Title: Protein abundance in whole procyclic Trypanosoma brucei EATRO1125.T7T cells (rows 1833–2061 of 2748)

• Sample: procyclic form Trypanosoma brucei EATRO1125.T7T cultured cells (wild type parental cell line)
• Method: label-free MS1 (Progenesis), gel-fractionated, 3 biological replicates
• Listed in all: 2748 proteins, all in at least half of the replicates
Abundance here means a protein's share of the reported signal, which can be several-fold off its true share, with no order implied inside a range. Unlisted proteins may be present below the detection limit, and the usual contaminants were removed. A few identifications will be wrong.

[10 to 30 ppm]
gene_or_accession	description
Tb11.v5.0567.1-p1	retrotransposon hot spot (RHS) protein, putative
Tb11.v5.1020.1-p1	retrotransposon hot spot (RHS) protein, putative
TB927.1.1960	chaperone protein DnaJ, putative
Tb927.10.11210:mRNA-p1	hypothetical protein, conserved
Tb927.10.12030:mRNA-p1	hypothetical protein, conserved
Tb927.10.13310:mRNA-p1	DNA-directed RNA polymerase I subunit RPB5z, putative
Tb927.10.15310:mRNA-p1	hypothetical protein, conserved
Tb927.10.2930:mRNA-p1	hypothetical protein, conserved
Tb927.10.3390:mRNA-p1	predicted TLD domain protein
Tb927.10.3700:mRNA-p1	AMP-activated protein kinase, gamma regulatory subunit
Tb927.10.380:mRNA-p1	kinetoplast ribosomal PPR-repeat containing protein 5
Tb927.10.450:mRNA-p1	Component of motile flagella 62
Tb927.10.600:mRNA-p1	Mitochondrial ribosomal protein L29
Tb927.10.7020.2-p1	acid phosphatase, putative
Tb927.10.7350:mRNA-p1	hypothetical protein, conserved
Tb927.10.790:mRNA-p1	vesicle-associated membrane protein, putative
Tb927.10.8060:mRNA-p1	SET domain containing protein, putative
Tb927.10.920:mRNA-p1	Ribosomal protein L1p/L10e family, putative
Tb927.11.10330:mRNA-p1	regulator of chromosome condensation 1-like protein
Tb927.11.10620:mRNA-p1	hypothetical protein, conserved
Tb927.11.10660:mRNA-p1	Basal body protein
Tb927.11.11430:mRNA-p1	cullin 1, putative
Tb927.11.11630:mRNA-p1	LSU ribosomal protein, mitochondrial, putative
Tb927.11.11850:mRNA-p1	splicing factor 3B subunit 1, putative
Tb927.11.13340:mRNA-p1	hypothetical protein, conserved
Tb927.11.13470:mRNA-p1	PPPDE putative peptidase domain containing protein, putative
Tb927.11.16660:mRNA-p1	Dopey, N-terminal, putative
Tb927.11.1960:mRNA-p1	leucine-rich repeat protein (LRRP), putative
Tb927.11.2270:mRNA-p1	inner dynein arm I1 intermediate chain, axonemal
Tb927.11.3070:mRNA-p1	ribosome assembly protein RRB1, putative
Tb927.11.3160:mRNA-p1	hypothetical protein, conserved
Tb927.11.4160:mRNA-p1	predicted C2 domain protein
Tb927.11.5090:mRNA-p1	aspartate aminotransferase, mitochondrial
Tb927.11.5200:mRNA-p1	hypothetical protein, conserved
Tb927.11.6000:mRNA-p1	mitochondrial ribosomal protein L4
Tb927.11.6360:mRNA-p1	60S ribosomal protein L24, putative
Tb927.11.9210:mRNA-p1	NOL1/NOP2/sun family, putative
Tb927.2.220:pseudogenic_transcript-p1	retrotransposon hot spot protein 2 (RHS2), interrupted, degenerate
Tb927.2.3990:mRNA-p1	GRIP-related Arf-binding domain containing protein, putative
Tb927.2.4700:mRNA-p1	succinate dehydrogenase subunit
Tb927.2.5130:mRNA-p1	hypothetical protein, conserved
Tb927.3.1760:mRNA-p1	chaperone protein DnaJ, putative
Tb927.3.1810:mRNA-p1	hypothetical protein, conserved
Tb927.3.2300:mRNA-p1	DNL zinc finger, putative
Tb927.3.2840:mRNA-p1	inorganic pyrophosphatase, putative
Tb927.3.3100:mRNA-p1	peptidyl-prolyl cis-trans isomerase NIMA-interacting 4, putative
Tb927.3.3630:mRNA-p1	Elongation factor Ts, mitochondrial, putative
Tb927.3.3660:mRNA-p1	NADH-ubiquinone oxidoreductase complex I subunit, putative
Tb927.3.4990:mRNA-p1	oxidoreductase, putative
Tb927.4.1710:mRNA-p1	rhodanese-like domain containing protein, putative
Tb927.4.2750:mRNA-p1	hypothetical protein, conserved
Tb927.4.5340:mRNA-p1	Flagellum attachment zone protein 11
Tb927.4.5350:pseudogenic_transcript-p1	3-methylcrotonyl-CoA carboxylase, pseudogene, putative (pseudogene)
Tb927.4.660:mRNA-p1	hypothetical protein, conserved
Tb927.4.920:mRNA-p1	TPR repeat, putative
Tb927.5.1270:mRNA-p1	Acidic leucine-rich nuclear phosphoprotein 32 family member
Tb927.5.1630:mRNA-p1	hypothetical protein, conserved
Tb927.5.2620:mRNA-p1	hypothetical protein, conserved
Tb927.5.2850:mRNA-p1	radial spoke protein RSP2, putative
Tb927.6.1250:mRNA-p1	Mitochondrial SSU ribosomal protein 29
Tb927.6.2150:mRNA-p1	cell division cycle protein 16 homolog, putative
Tb927.6.3040:mRNA-p1	small GTP-binding protein Rab28, putative
Tb927.6.3130:mRNA-p1	queuine tRNA-ribosyltransferase, putative
Tb927.7.1080:mRNA-p1	hypothetical protein, conserved
Tb927.7.2790:mRNA-p1	Component of motile flagella 10
Tb927.7.3270:mRNA-p1	hypothetical protein, conserved
Tb927.7.3370:mRNA-p1	Intraflagellar transport protein 74, putative
Tb927.7.3960:mRNA-p1	Mitochondrial ribosomal protein L16
Tb927.7.4340:mRNA-p1	Protein of unknown function (DUF1253), putative
Tb927.7.4470:mRNA-p1	hypothetical protein, conserved
Tb927.7.5900:mRNA-p1	Autophagy-related protein 8.1
Tb927.7.6230:mRNA-p1	ADP-ribosylation factor, putative
Tb927.7.6620.1:mRNA-p1	Probable N6-adenine methyltransferase, putative
Tb927.7.6990:mRNA-p1	hypothetical protein, conserved
Tb927.7.740:mRNA-p1	chaperone protein DnaJ, putative
Tb927.8.2050:mRNA-p1	GDP-mannose pyrophosphorylase
Tb927.8.2600:mRNA-p1	WD domain, G-beta repeat/BING4CT (NUC141) domain containing protein, putative
Tb927.8.4940:mRNA-p1	hypothetical protein, conserved
Tb927.8.6850:mRNA-p1	Zinc finger, C3HC4 type (RING finger)/EF-hand domain pair, putative
Tb927.8.8180:mRNA-p1	RNA editing mediator complex protein 4
Tb927.9.1350:mRNA-p1	hypothetical protein, conserved
Tb927.9.13780:mRNA-p1	Mitochondrial SSU ribosomal protein, putative
Tb927.9.2940:mRNA-p1	hypothetical protein, conserved
Tb927.9.3280:mRNA-p1	exopolyphosphatase
Tb927.9.3400:mRNA-p1	endo-beta-N-acetylglucosaminidase, putative
Tb927.9.6760:mRNA-p1	hypothetical protein, conserved
Tb927.9.9000:mRNA-p1	isopentenyl-diphosphate delta-isomerase (type II)

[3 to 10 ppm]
id	protein_name
Tb10.v4.0104:pseudogenic_transcript-p1	variant surface glycoprotein (VSG, pseudogene), putative /product
Tb11.01.2730	C2 domain-containing protein
Tb11.v5.0164.1-p1	Trm112p-like protein, putative
Tb11.v5.0282.1-p1	expression site-associated gene (ESAG) protein, putative
Tb11.v5.0480.1-p1	DNA-directed RNA polymerase, alpha subunit, putative
Tb11.v5.0553.1-p1	ubiquitin hydrolase, putative
TB927.1.1930	phosphatidylinositol 3-kinase, putative
Tb927.1.2580:mRNA-p1	exosome-associated protein 1
TB927.1.3800	Present in the outer mitochondrial membrane proteome 18
TB927.1.4340	Uncharacterized protein
TB927.1.4830	phospholipase A1
TB927.1.990	Enkuring domain-containig protein
Tb927.10.12000:mRNA-p1	iron-sulfur cluster assembly protein, putative
Tb927.10.13430:mRNA-p1	citrate synthase, putative
Tb927.10.13880:mRNA-p1	hypothetical protein, conserved
Tb927.10.14130:mRNA-p1	SRP19 protein, putative
Tb927.10.14340:mRNA-p1	hypothetical protein, conserved
Tb927.10.14730:mRNA-p1	chaperone protein DnaJ, putative
Tb927.10.14890:mRNA-p1	C-terminal motor kinesin, putative
Tb927.10.15710:mRNA-p1	mitochondrial carrier protein
Tb927.10.16150:mRNA-p1	ATP-dependent zinc metallopeptidase, putative
Tb927.10.1990:mRNA-p1	major vault protein, putative
Tb927.10.2950:mRNA-p1	hypothetical protein, conserved
Tb927.10.3370:mRNA-p1	60S acidic ribosomal protein P2, putative
Tb927.10.4170:mRNA-p1	hypothetical protein, conserved
Tb927.10.4890:mRNA-p1	zinc-finger of a C2HC-type, putative
Tb927.10.5120:mRNA-p1	
Tb927.10.5950:mRNA-p1	Serine/threonine-protein kinase NEK17, putative
Tb927.10.6180:mRNA-p1	FLA1-like protein
Tb927.10.6220:mRNA-p1	5'-3' exoribonuclease D
Tb927.10.770:mRNA-p1	RF-1 domain containing protein, putative
Tb927.10.8000:mRNA-p1	hypothetical protein, conserved
Tb927.10.8830:mRNA-p1	Flagellum attachment zone protein 5
Tb927.10.9900:mRNA-p1	ABC1 protein, putative
Tb927.10.9990:mRNA-p1	non-canonical purine NTP pyrophosphatase, RdgB/HAM1 family, putative
Tb927.11.10230:mRNA-p1	RNA polymerase-associated protein CDC73, putative
Tb927.11.10650:mRNA-p1	Adaptor protein complex AP-3 subunit beta-3
Tb927.11.1110.1-p1	calpain, putative
Tb927.11.11280:mRNA-p1	hypothetical protein, conserved
Tb927.11.12880:mRNA-p1	Present in the outer mitochondrial membrane proteome 17
Tb927.11.13130:mRNA-p1	membrane-bound acid phosphatase 1 precursor
Tb927.11.14380:mRNA-p1	kinetoplast polyadenylation/uridylation factor 2
Tb927.11.14750:mRNA-p1	PSP1 C-terminal conserved region, putative
Tb927.11.15240:mRNA-p1	Ras-related protein RAB2B, putative
Tb927.11.16110:mRNA-p1	integrin alpha chain protein, putative
Tb927.11.2340:mRNA-p1	hypothetical protein, conserved
Tb927.11.330:mRNA-p1	Myosin-like protein 1
Tb927.11.3790:mRNA-p1	hypothetical protein, conserved
Tb927.11.3830:mRNA-p1	hypothetical protein, conserved
Tb927.11.3860:mRNA-p1	hypothetical protein, conserved
Tb927.11.4230:mRNA-p1	hypothetical protein, conserved
Tb927.11.440:mRNA-p1	conserved protein
Tb927.11.4420:mRNA-p1	hypothetical protein, conserved
Tb927.11.460:mRNA-p1	predicted WD40 repeat protein
Tb927.11.5390:mRNA-p1	mitochondrial import inner membrane translocase subunit, putative
Tb927.11.6010:mRNA-p1	conserved protein, unknown function
Tb927.11.6270:mRNA-p1	inositol-1,4,5-trisphosphate (IP3) 5-phosphatase, putative
Tb927.11.8260:mRNA-p1	carbonic anhydrase-like protein
Tb927.11.910:mRNA-p1	hypothetical protein, conserved
Tb927.11.9360:mRNA-p1	prenyltransferase, putative
Tb927.11.9570:mRNA-p1	hypothetical protein, conserved
Tb927.11.9890:mRNA-p1	signal recognition particle receptor alpha subunit, putative
Tb927.2.1344:pseudogenic_transcript-p1	retrotransposon hot spot protein 1 (RHS1), interrupted
Tb927.2.2430:mRNA-p1	casein kinase II, alpha chain
Tb927.2.3020:mRNA-p1	Component of motile flagella 76
Tb927.2.4980:mRNA-p1	EMG1/NEP1 methyltransferase, putative
Tb927.2.5800:mRNA-p1	sedoheptulose-1,7-bisphosphatase
Tb927.3.1150:mRNA-p1	Conserved hypothetical ATP binding protein, putative
Tb927.3.1170:mRNA-p1	TAP42-like family, putative
Tb927.3.1210:mRNA-p1	protein transport protein Sec24
Tb927.3.1280:mRNA-p1	NPL4 family, putative
Tb927.3.1350:mRNA-p1	hypothetical protein, conserved
Tb927.3.1620:mRNA-p1	ER-golgi trafficking TRAPP I complex 85 kDa subunit, putative
Tb927.3.1800:mRNA-p1	hypothetical protein, conserved
Tb927.3.1890:mRNA-p1	cytochrome c oxidase assembly protein, putative
Tb927.3.2750:mRNA-p1	hypothetical protein, conserved
Tb927.3.3170:mRNA-p1	SUMO-interacting motif-containing protein
Tb927.3.3200:mRNA-p1	Domain of unknown function (DUF4586), putative
Tb927.3.3230:mRNA-p1	NOL1/NOP2/sun family, putative
Tb927.3.3970:mRNA-p1	Cell growth-regulating nucleolar protein, putative
Tb927.3.610	N-acetyltransferase complex ARD1 subunit, putative
Tb927.3.800:mRNA-p1	Vacuolar iron transporter 1, putative
Tb927.3.910:mRNA-p1	tubulin gamma chain
Tb927.4.1720:mRNA-p1	Nucleoside diphosphate kinase 3
Tb927.4.2140:mRNA-p1	Component of motile flagella 8
Tb927.4.2320:mRNA-p1	hypothetical protein, conserved
Tb927.4.2920:mRNA-p1	hypothetical protein, conserved
Tb927.4.330:mRNA-p1	hypothetical protein, conserved
Tb927.4.4550:mRNA-p1	hypothetical protein, conserved
Tb927.4.5000:mRNA-p1	TerD domain containing protein, putative
Tb927.5.1200:mRNA-p1	exosome complex component CSL4
Tb927.5.1230:mRNA-p1	hypothetical protein, conserved
Tb927.5.2790:mRNA-p1	mitochondrial DNA polymerase beta-PAK
Tb927.5.3920:mRNA-p1	Peroxisome biogenesis factor 6
Tb927.5.4040:mRNA-p1	Mitochondrial SSU ribosomal protein, putative
Tb927.5.4090:mRNA-p1	FGR1 oncogene partner-like protein
Tb927.5.4270:mRNA-p1	ATP-dependent DEAD/H RNA helicase, putative
Tb927.5.4320:mRNA-p1	Pre-mRNA polyadenylation factor FIP1
Tb927.6.1640:mRNA-p1	single strand-specific nuclease, putative
Tb927.6.1670:pseudogenic_transcript-p1	PAB-dependent poly(A)-specific ribonuclease subunit PAN2 (pseudogene)
Tb927.6.2090:mRNA-p1	pdz domain containing protein, putative
Tb927.6.2710:mRNA-p1	hypothetical protein, conserved
Tb927.6.2720:mRNA-p1	calcium-binding protein, putative
Tb927.6.2900:mRNA-p1	dendritic cell-derived IFNG-induced protein
Tb927.6.3110:mRNA-p1	cdc2-related protein kinase 11, putative
Tb927.6.3940:mRNA-p1	Autophagy-related protein 27, putative
Tb927.6.4080:mRNA-p1	ribosomal protein, putative
Tb927.6.4610:mRNA-p1	Ankyrin repeats (3 copies), putative
Tb927.6.5000:mRNA-p1	Protein of unknown function (DUF773), putative
Tb927.6.5010:mRNA-p1	hypothetical protein, conserved
Tb927.6.5030:mRNA-p1	Component of motile flagella protein 46
Tb927.6.820:mRNA-p1	Pumilio homology domain family member 4
Tb927.7.2760:mRNA-p1	Mitochondrial ribosomal protein L22
Tb927.7.3080:mRNA-p1	Kinetochore interacting protein 4
Tb927.7.5110:mRNA-p1	hypothetical protein, conserved
Tb927.7.5460:mRNA-p1	exosome-associated protein 3
Tb927.7.6450:mRNA-p1	tRNA-dihydrouridine synthase 3, putative
Tb927.8.1210:mRNA-p1	hypothetical protein, conserved
Tb927.8.1710:mRNA-p1	protein phosphatase 2A, regulatory subunit B, putative
Tb927.8.2450:mRNA-p1	5'-AMP-activated protein kinase subunit beta
Tb927.8.5740:mRNA-p1	proteasome 26S non-ATPase subunit 9, putative
Tb927.8.6000:mRNA-p1	fatty acid desaturase, putative
Tb927.8.6890:mRNA-p1	putative succinate dehydrogenase subunit
Tb927.8.6910:mRNA-p1	cyclophilin, putative
Tb927.8.6920:mRNA-p1	hypothetical protein, conserved
Tb927.9.10520:mRNA-p1	hypothetical protein, conserved
Tb927.9.10570:mRNA-p1	predicted zinc finger protein
Tb927.9.10580:mRNA-p1	3-demethylubiquinone-9 3-methyltransferase, putative
Tb927.9.11140:mRNA-p1	hypothetical protein, conserved
Tb927.9.11230:mRNA-p1	calmodulin-like protein, putative
Tb927.9.12830:mRNA-p1	hypothetical protein, conserved
Tb927.9.12990:mRNA-p1	hypothetical protein, conserved
Tb927.9.14470:mRNA-p1	ubiquitin carboxyl-terminal hydrolase, putative
Tb927.9.2120:mRNA-p1	hypothetical protein, conserved
Tb927.9.2650:mRNA-p1	Present in the outer mitochondrial membrane proteome 2
Tb927.9.4230:mRNA-p1	fatty acyl CoA synthetase 4
Tb927.9.6130:mRNA-p1	calmodulin, putative
Tb927.9.6430:mRNA-p1	Rab geranylgeranyl transferase component A, putative
Tb927.9.6940:mRNA-p1	DNA topoisomerase type IB small subunit
Tb927.9.7690:mRNA-p1	SUMO-interacting motif-containing protein
Tb927.9.9580:mRNA-p1	tubulin tyrosine ligase protein, putative
VTC1	Vacuolar transporter chaperone complex subunit 1